## Bacillus subtilis yqgN (Uncharacterized protein YqgN)

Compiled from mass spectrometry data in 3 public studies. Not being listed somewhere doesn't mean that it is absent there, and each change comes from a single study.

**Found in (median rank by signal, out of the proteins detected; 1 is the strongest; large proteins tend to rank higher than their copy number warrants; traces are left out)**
cultured cells	rank 1300 of 2000 (2 studies, 1200 to 1400)
pellicle biofilm	rank 1500 of 2500 (1 study)

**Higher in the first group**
pellicle biofilm of Bacillus subtilis NCIB 3610 | 20 h vs 8 h of biofilm growth | 1.6-fold (n=3)